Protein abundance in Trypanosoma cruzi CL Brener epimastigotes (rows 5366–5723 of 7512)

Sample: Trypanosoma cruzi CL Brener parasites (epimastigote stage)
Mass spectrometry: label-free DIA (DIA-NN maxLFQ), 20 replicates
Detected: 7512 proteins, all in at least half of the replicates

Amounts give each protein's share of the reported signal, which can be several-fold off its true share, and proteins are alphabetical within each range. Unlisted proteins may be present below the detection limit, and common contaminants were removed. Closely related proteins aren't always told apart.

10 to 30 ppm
Tc00.1047053503467.20, Rhodanese domain-containing protein
Tc00.1047053503521.10, Uncharacterized protein
Tc00.1047053503617.15, U6 snRNA-associated Sm-like protein LSm3p
Tc00.1047053503617.20, Kinetoplast DNA-associated protein, putative
Tc00.1047053503667.10, Trans-sialidase, putative
Tc00.1047053503781.40, Mitochondrial inner membrane protease ATP23
Tc00.1047053504137.110, Uncharacterized protein
Tc00.1047053504635.10, Uncharacterized protein
Tc00.1047053506203.110, EF-hand domain-containing protein
Tc00.1047053506363.20, Uncharacterized protein
Tc00.1047053506407.90, Uncharacterized protein
Tc00.1047053506495.6, Uncharacterized protein
Tc00.1047053506577.110, Uncharacterized protein
Tc00.1047053506729.20, Opioid growth factor receptor (OGFr) conserved domain-containing protein
Tc00.1047053506833.50, Uncharacterized protein
Tc00.1047053506883.20, SAC3/GANP/THP3 conserved domain-containing protein
Tc00.1047053506883.90, Uncharacterized protein
Tc00.1047053506915.30, Uncharacterized protein
Tc00.1047053506943.130, Uncharacterized protein
Tc00.1047053506945.340, Uncharacterized protein
Tc00.1047053506959.100, GTP-ase activating protein, putative
Tc00.1047053507019.45, Dynactin subunit 5
Tc00.1047053507129.10, Actin 2, putative
Tc00.1047053507485.90, Serine/threonine protein kinase, putative
Tc00.1047053507669.230, Transmembrane protein
Tc00.1047053507801.140, RNA polymerase II-associated protein 3
Tc00.1047053507825.20, RNA helicase
Tc00.1047053508659.9, TPR-repeat-containing chaperone protein DnaJ, putative
Tc00.1047053508691.20, Metallo-beta-lactamase domain-containing protein
Tc00.1047053508737.110, Cilia- and flagella-associated protein 58 central coiled coil domain-containing protein
Tc00.1047053509037.30, Ribosome recycling factor domain-containing protein
Tc00.1047053509053.100, non-specific serine/threonine protein kinase
Tc00.1047053509261.10, p-nitrophenylphosphatase, putative
Tc00.1047053509393.50, Uncharacterized protein
Tc00.1047053509553.50, ATP-dependent DNA helicase
Tc00.1047053509647.130, OCRE domain-containing protein
Tc00.1047053509647.190, Uncharacterized protein
Tc00.1047053509879.30, Leucine-rich repeat protein (LRRP)
Tc00.1047053510245.10, Amino acid permease, putative
Tc00.1047053510297.10, C3H1-type domain-containing protein
Tc00.1047053510329.30, Treble clef zinc finger domain-containing protein
Tc00.1047053510609.110, RNA helicase
Tc00.1047053510769.120, P-type Na(+) transporter
Tc00.1047053511217.180, Coenzyme Q-binding protein COQ10 START domain-containing protein
Tc00.1047053511277.270, C-CAP/cofactor C-like domain-containing protein
Tc00.1047053511541.20, Uncharacterized protein
Tc00.1047053511577.110, Acidocalcisomal exopolyphosphatase, putative
Tc00.1047053511925.10, Uncharacterized protein

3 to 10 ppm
Tc00.1047053410243.10, Uncharacterized protein
Tc00.1047053419043.10, Kinetoplastid kinetochore protein 20
Tc00.1047053459199.10, Retrotransposon hot spot (RHS) protein, putative
Tc00.1047053462761.4, Uncharacterized protein
Tc00.1047053470687.9, Uncharacterized protein
Tc00.1047053503415.30, Uncharacterized protein
Tc00.1047053503435.30, Uncharacterized protein
Tc00.1047053503479.40, Flagellar attachment zone protein 1 conserved domain-containing protein
Tc00.1047053503499.20, Ubiquitin-like domain-containing protein
Tc00.1047053503505.20, MFS transporter, putative
Tc00.1047053503515.14, Ubiquitin-conjugating enzyme E2, putative
Tc00.1047053503555.10, DNA replication licensing factor, putative
Tc00.1047053503613.40, 4a-hydroxytetrahydrobiopterin dehydratase
Tc00.1047053503637.20, Cullin neddylation domain-containing protein
Tc00.1047053503663.10, Septum formation inhibitor, Maf-like protein, putative
Tc00.1047053503675.40, CRAL-TRIO domain-containing protein
Tc00.1047053503721.10, J domain-containing protein
Tc00.1047053503733.10, J domain-containing protein
Tc00.1047053503735.40, Uncharacterized protein
Tc00.1047053503749.10, OBG-type G domain-containing protein
Tc00.1047053503801.70, Uncharacterized protein
Tc00.1047053503811.50, NAD-dependent epimerase/dehydratase domain-containing protein
Tc00.1047053503811.70, Bardet-Biedl syndrome 7 protein
Tc00.1047053503855.60, Tetratricopeptide repeat
Tc00.1047053503865.60, Uncharacterized protein
Tc00.1047053503865.70, Uncharacterized protein
Tc00.1047053503957.30, Retrotransposon hot spot (RHS) protein, putative
Tc00.1047053503981.70, Uncharacterized protein
Tc00.1047053503995.10, Present in the outer mitochondrial membrane proteome 17
Tc00.1047053504005.50, Suppressor of forked domain-containing protein
Tc00.1047053504033.220, Palmitoyltransferase
Tc00.1047053504089.30, Uncharacterized protein
Tc00.1047053504099.50, Trans-sialidase, putative
Tc00.1047053504103.40, Uncharacterized protein
Tc00.1047053504105.190, Gamma-soluble NSF attachment protein
Tc00.1047053504125.64, Uncharacterized protein
Tc00.1047053504165.10, Glutaredoxin domain-containing protein
Tc00.1047053504179.40, CUE domain-containing protein
Tc00.1047053504213.80, Threonine synthase, putative
Tc00.1047053504215.10, peptidylprolyl isomerase
Tc00.1047053504247.34, Transcription elongation factor 1 homolog
Tc00.1047053504247.40, RNA editing complex protein MP90, putative
Tc00.1047053504253.50, Uncharacterized protein
Tc00.1047053504505.20, Retrotransposon hot spot (RHS) protein, putative
Tc00.1047053504507.10, Uncharacterized protein
Tc00.1047053504533.50, Uncharacterized protein
Tc00.1047053504835.10, Uncharacterized protein
Tc00.1047053504867.80, DNA primase large subunit
Tc00.1047053505183.160, Uncharacterized protein
Tc00.1047053505555.40, Uncharacterized protein
Tc00.1047053505945.60, Uncharacterized protein
Tc00.1047053506009.20, XPC-binding domain-containing protein
Tc00.1047053506107.10, RING-CH-type domain-containing protein
Tc00.1047053506149.20, A-kinase anchor protein 7-like phosphoesterase domain-containing protein
Tc00.1047053506155.110, Uncharacterized protein
Tc00.1047053506167.9, Uncharacterized protein
Tc00.1047053506179.50, Uncharacterized protein
Tc00.1047053506195.90, Adenylate kinase, putative
Tc00.1047053506211.180, Protein kinase, putative
Tc00.1047053506213.20, Uncharacterized protein
Tc00.1047053506239.10, PSP1 C-terminal domain-containing protein
Tc00.1047053506241.160, Uncharacterized protein
Tc00.1047053506241.60, Kinesin, putative
Tc00.1047053506247.80, DNA-binding protein, putative
Tc00.1047053506251.10, Rib72 protein-like protein
Tc00.1047053506265.30, DNA-directed DNA polymerase
Tc00.1047053506297.210, Starter acyltransferase (SAT) domain-containing protein
Tc00.1047053506299.9, Dispersed gene family protein 1 (DGF-1), putative
Tc00.1047053506305.10, Uncharacterized protein
Tc00.1047053506327.80, non-specific serine/threonine protein kinase
Tc00.1047053506337.160, NADH-ubiquinone oxidoreductase complex I subunit
Tc00.1047053506357.60, Uncharacterized protein
Tc00.1047053506401.150, Uncharacterized protein
Tc00.1047053506479.74, FG-GAP repeat protein, putative
Tc00.1047053506559.360, Uncharacterized protein
Tc00.1047053506605.200, Uncharacterized protein
Tc00.1047053506661.70, CRIB domain-containing protein
Tc00.1047053506669.4, MFS transporter, putative
Tc00.1047053506673.10, Uncharacterized protein
Tc00.1047053506679.210, RNA editing complex protein MP61, putative
Tc00.1047053506691.64, Cytochrome c oxidase copper chaperone, putative
Tc00.1047053506711.4, Peptide chain release factor 1, putative
Tc00.1047053506733.10, Uncharacterized protein
Tc00.1047053506733.20, AMP deaminase, putative
Tc00.1047053506733.80, Uncharacterized protein
Tc00.1047053506745.20, Tyrosine decarboxylase
Tc00.1047053506753.70, EF-hand domain-containing protein
Tc00.1047053506771.9, Uncharacterized protein
Tc00.1047053506789.270, C2HC/C3H-type domain-containing protein
Tc00.1047053506801.120, Protein kinase, putative
Tc00.1047053506811.10, Kinesin, putative
Tc00.1047053506821.140, Histone deacetylase, putative
Tc00.1047053506829.20, Paraflagellar rod protein
Tc00.1047053506839.60, Tyrosine specific protein phosphatase, putative
Tc00.1047053506883.34, Uncharacterized protein
Tc00.1047053506885.50, VLRF1 domain-containing protein
Tc00.1047053506887.100, Protein kinase, putative
Tc00.1047053506887.60, Small nuclear RNA gene activation protein (SNAP) 50, putative
Tc00.1047053506895.10, Band 7 domain-containing protein
Tc00.1047053506921.20, Uncharacterized protein
Tc00.1047053506925.460, Uncharacterized protein
Tc00.1047053506929.50, Uncharacterized protein
Tc00.1047053506933.89, Calmodulin, putative
Tc00.1047053506941.30, DUF155 domain-containing protein
Tc00.1047053506945.350, Serine/threonine protein kinase, putative
Tc00.1047053507011.100, Uncharacterized protein
Tc00.1047053507023.240, Uncharacterized protein
Tc00.1047053507023.40, Protein kinase, putative
Tc00.1047053507033.29, Extracellular receptor, putative
Tc00.1047053507041.20, Uncharacterized protein
Tc00.1047053507049.170, 33 kDa inner dynein arm light chain, axonemal, putative
Tc00.1047053507063.280, Uncharacterized protein
Tc00.1047053507089.190, TRUD domain-containing protein
Tc00.1047053507093.180, Transcription factor, putative
Tc00.1047053507093.240, Uncharacterized protein
Tc00.1047053507093.310, Uncharacterized protein
Tc00.1047053507093.40, Kinesin
Tc00.1047053507159.14, Uncharacterized protein
Tc00.1047053507275.24, Ubiquitin-fold modifier 1
Tc00.1047053507483.60, Translation-associated element 2
Tc00.1047053507507.40, ubiquitinyl hydrolase 1
Tc00.1047053507515.80, ApaG domain-containing protein
Tc00.1047053507517.10, Leucine-rich repeat protein (LRRP)
Tc00.1047053507517.80, Transmembrane protein
Tc00.1047053507521.110, Pumilio/PUF RNA binding protein 5, putative
Tc00.1047053507521.20, Kinesin-like protein
Tc00.1047053507521.40, HD domain-containing protein
Tc00.1047053507603.160, Uncharacterized protein
Tc00.1047053507625.180, Kinesin, putative
Tc00.1047053507627.9, Kinesin, putative
Tc00.1047053507669.110, Serine/threonine-protein phosphatase 4 regulatory subunit 4
Tc00.1047053507681.40, ENTH domain-containing protein
Tc00.1047053507707.20, Nodulin-like domain-containing protein
Tc00.1047053507723.90, PSP1 C-terminal domain-containing protein
Tc00.1047053507747.220, Protein farnesyltransferase, putative
Tc00.1047053507765.149, AB hydrolase-1 domain-containing protein
Tc00.1047053507771.80, Protein HGH1 homolog
Tc00.1047053507891.20, Flagellar calcium-binding protein EF-hand domain-containing protein
Tc00.1047053507907.20, Trans-sialidase, putative
Tc00.1047053507913.10, Uncharacterized protein
Tc00.1047053507933.20, Uncharacterized protein
Tc00.1047053507941.40, RNase III domain-containing protein
Tc00.1047053507989.40, DNA 3'-5' helicase
Tc00.1047053507993.10, ATP12 chaperone protein
Tc00.1047053507997.40, Uncharacterized protein
Tc00.1047053508119.150, Uncharacterized protein
Tc00.1047053508127.9, Large ribosomal subunit protein uL29m
Tc00.1047053508153.640, Inosine-adenosine-guanosine-nucleoside hydrolase, putative
Tc00.1047053508153.880, Uncharacterized protein
Tc00.1047053508175.39, COX assembly mitochondrial protein
Tc00.1047053508183.10, 5-demethoxyubiquinone hydroxylase, mitochondrial
Tc00.1047053508199.90, Uncharacterized protein
Tc00.1047053508257.204, Cytochrome c oxidase assembly protein PET191
Tc00.1047053508273.30, Cyclic nucleotide-binding domain-containing protein
Tc00.1047053508277.10, Condensin subunit 1, putative
Tc00.1047053508297.30, Uncharacterized protein
Tc00.1047053508297.61, Choline ethanolamine kinase, putative
Tc00.1047053508303.30, Uncharacterized protein
Tc00.1047053508307.125, Cysteine-rich PDZ-binding protein
Tc00.1047053508323.110, Uncharacterized protein
Tc00.1047053508347.40, Uncharacterized protein
Tc00.1047053508355.50, Uncharacterized protein
Tc00.1047053508387.110, Uncharacterized protein
Tc00.1047053508405.110, tRNA (Uracil-5-)-methyltransferase
Tc00.1047053508409.20, IQCH-like ATP-grasp domain-containing protein
Tc00.1047053508411.40, Exonuclease domain-containing protein
Tc00.1047053508457.10, Kinesin-like protein
Tc00.1047053508459.18, Phosphatidylserine decarboxylase, putative
Tc00.1047053508461.150, 5'-deoxynucleotidase
Tc00.1047053508461.200, Uncharacterized protein
Tc00.1047053508479.174, Uncharacterized protein
Tc00.1047053508543.120, Uncharacterized protein
Tc00.1047053508593.120, Uncharacterized protein
Tc00.1047053508625.80, Uncharacterized protein
Tc00.1047053508661.20, Ubiquitin-ribosomal protein eL40 fusion protein
Tc00.1047053508661.50, Ribonuclease
Tc00.1047053508689.30, PH-like domain-containing protein
Tc00.1047053508709.10, Obg-like GTPase YGR210-like G4 motif-containing domain-containing protein
Tc00.1047053508719.20, Uncharacterized protein
Tc00.1047053508741.270, RNA-editing complex protein MP81, putative
Tc00.1047053508741.320, non-specific serine/threonine protein kinase
Tc00.1047053508799.180, CCHC-type domain-containing protein
Tc00.1047053508817.5, Dynein heavy chain, putative
Tc00.1047053508827.44, R3H domain-containing protein
Tc00.1047053508879.110, Uncharacterized protein
Tc00.1047053508893.30, Transmembrane protein
Tc00.1047053508899.20, SPRY domain-containing protein
Tc00.1047053508909.200, Uncharacterized protein
Tc00.1047053508917.30, Kinesin, putative
Tc00.1047053508945.10, Uncharacterized protein
Tc00.1047053508951.80, Uncharacterized protein
Tc00.1047053509033.100, Uncharacterized protein
Tc00.1047053509061.20, B box-type domain-containing protein
Tc00.1047053509073.60, TFIIH basal transcription factor subunit
Tc00.1047053509099.20, Dual specificity protein phosphatase
Tc00.1047053509105.10, Uncharacterized protein
Tc00.1047053509109.40, Uncharacterized protein
Tc00.1047053509143.10, Conserved oligomeric Golgi complex subunit 1
Tc00.1047053509167.170, tRNA (guanine(9)-N(1))-methyltransferase
Tc00.1047053509179.60, Ubiquitin-like domain-containing protein
Tc00.1047053509205.30, Eukaryotic translation initiation factor 3 subunit E
Tc00.1047053509253.40, Uncharacterized protein
Tc00.1047053509297.20, Uncharacterized protein
Tc00.1047053509395.40, C3H1-type domain-containing protein
Tc00.1047053509509.20, C-1-tetrahydrofolate synthase, cytoplasmic, putative
Tc00.1047053509625.10, RNA helicase, putative
Tc00.1047053509647.150, P-type Cu(+) transporter
Tc00.1047053509669.150, Uncharacterized protein
Tc00.1047053509693.170, DUF4042 domain-containing protein
Tc00.1047053509733.40, Uncharacterized protein
Tc00.1047053509769.10, Methyltransferase domain-containing protein
Tc00.1047053509777.90, ABC1 atypical kinase-like domain-containing protein
Tc00.1047053509789.40, Uncharacterized protein
Tc00.1047053509795.10, Uncharacterized protein
Tc00.1047053509795.30, tRNA (adenine(58)-N(1))-methyltransferase non-catalytic subunit TRM6
Tc00.1047053509805.130, proline--tRNA ligase
Tc00.1047053509805.140, Uncharacterized protein
Tc00.1047053509819.49, Zinc-binding phosphatase, putative
Tc00.1047053509987.10, LysM domain-containing protein
Tc00.1047053509997.60, Thioredoxin-like fold domain-containing protein
Tc00.1047053510039.60, Uncharacterized protein
Tc00.1047053510087.50, Kinetoplast ribosomal PPR-repeat containing protein 3
Tc00.1047053510099.50, R3H-associated N-terminal domain-containing protein
Tc00.1047053510099.70, C2CD3 N-terminal C2 domain-containing protein
Tc00.1047053510101.340, Uncharacterized protein
Tc00.1047053510167.4, Uncharacterized protein
Tc00.1047053510173.30, Thiopurine S-methyltransferase
Tc00.1047053510181.110, COP9 signalosome complex subunit 3 N-terminal helical repeats domain-containing protein
Tc00.1047053510187.470, Transmembrane protein
Tc00.1047053510187.74, Short-chain dehydrogenase, putative
Tc00.1047053510221.20, Uncharacterized protein
Tc00.1047053510225.30, Uncharacterized protein
Tc00.1047053510257.130, non-specific serine/threonine protein kinase
Tc00.1047053510283.160, Arrestin-like N-terminal domain-containing protein
Tc00.1047053510301.60, Uncharacterized protein
Tc00.1047053510303.204, Oxidation resistance protein 1
Tc00.1047053510311.180, EamA domain-containing protein
Tc00.1047053510329.200, DNA-directed RNA polymerase II subunit 3, putative
Tc00.1047053510381.50, Uncharacterized protein
Tc00.1047053510423.60, Uncharacterized protein
Tc00.1047053510431.120, Uncharacterized protein
Tc00.1047053510431.170, Uncharacterized protein
Tc00.1047053510431.190, PH domain-containing protein
Tc00.1047053510507.60, Ion transport domain-containing protein
Tc00.1047053510565.160, Uncharacterized protein
Tc00.1047053510565.50, Uncharacterized protein
Tc00.1047053510595.10, Uncharacterized protein
Tc00.1047053510597.30, RING-type domain-containing protein
Tc00.1047053510601.30, Xrn1 N-terminal domain-containing protein
Tc00.1047053510611.60, Nitroreductase, putative
Tc00.1047053510657.170, Cytochrome p450 reductase, putative
Tc00.1047053510657.200, Leishmanolysin-like peptidase
Tc00.1047053510659.74, Trafficking protein particle complex subunit
Tc00.1047053510687.80, FHA domain-containing protein
Tc00.1047053510719.280, Uncharacterized protein
Tc00.1047053510725.99, Chaperonin HSP60 mitochondrial, putative
Tc00.1047053510729.130, DNA replication factor, putative
Tc00.1047053510731.80, J domain-containing protein
Tc00.1047053510733.60, DNA polymerase epsilon catalytic subunit
Tc00.1047053510747.120, Uncharacterized protein
Tc00.1047053510761.76, UDP-glucoronosyl and UDP-glucosyl transferase, putative
Tc00.1047053510879.160, Phosphatidylinositol 3,4,5-trisphosphate 3-phosphatase and dual-specificity protein phosphatase PTEN
Tc00.1047053510879.180, PDZ domain-containing protein
Tc00.1047053510885.30, Uncharacterized protein
Tc00.1047053510897.6, Dynein light chain
Tc00.1047053510901.190, Uncharacterized protein
Tc00.1047053510901.200, Protein kinase, putative
Tc00.1047053511109.100, DNA replication licensing factor MCM3
Tc00.1047053511127.320, Protein kinase, putative
Tc00.1047053511145.80, RNA uridylyltransferase
Tc00.1047053511151.30, Uncharacterized protein
Tc00.1047053511159.14, Uncharacterized protein
Tc00.1047053511217.10, Uncharacterized protein
Tc00.1047053511245.90, CRIB domain-containing protein
Tc00.1047053511283.180, Uncharacterized protein
Tc00.1047053511283.280, non-specific serine/threonine protein kinase
Tc00.1047053511283.320, Intraflagellar transport protein 140
Tc00.1047053511287.130, J domain-containing protein
Tc00.1047053511291.20, EF-hand domain-containing protein
Tc00.1047053511353.40, Eukaryotic translation initiation factor 4E (eIF4E) interacting protein, putative
Tc00.1047053511395.40, Uncharacterized protein
Tc00.1047053511421.120, ZZ-type domain-containing protein
Tc00.1047053511421.230, Cell cycle checkpoint protein RAD1-like
Tc00.1047053511467.20, Uncharacterized protein
Tc00.1047053511483.60, Glycogenin glucosyltransferase
Tc00.1047053511523.70, EF-hand domain-containing protein
Tc00.1047053511527.60, Uncharacterized protein
Tc00.1047053511529.50, Uncharacterized protein
Tc00.1047053511537.24, Uncharacterized protein
Tc00.1047053511545.30, Mitochondrial RNA binding complex 1 subunit
Tc00.1047053511625.10, Transcription initiation protein, putative
Tc00.1047053511661.30, Uncharacterized protein
Tc00.1047053511671.120, Uncharacterized protein
Tc00.1047053511673.9, Uncharacterized protein
Tc00.1047053511717.20, Serine/threonine-protein phosphatase 2A 55 kDa regulatory subunit B
Tc00.1047053511725.110, Uncharacterized protein
Tc00.1047053511727.234, B30.2/SPRY domain-containing protein
Tc00.1047053511727.60, CLASP N-terminal domain-containing protein
Tc00.1047053511727.70, Oxidoreductase
Tc00.1047053511735.70, Uncharacterized protein
Tc00.1047053511741.20, Uncharacterized protein
Tc00.1047053511745.30, RBR-type E3 ubiquitin transferase
Tc00.1047053511751.200, AP-4 complex subunit epsilon
Tc00.1047053511751.70, TOG domain-containing protein
Tc00.1047053511753.110, Uncharacterized protein
Tc00.1047053511815.24, Uncharacterized protein
Tc00.1047053511815.60, Prefoldin, putative
Tc00.1047053511817.70, Uncharacterized protein
Tc00.1047053511901.20, Vacuolar protein sorting-associated protein 54 N-terminal domain-containing protein
Tc00.1047053511909.20, Expression site-associated gene (ESAG-like) protein, putative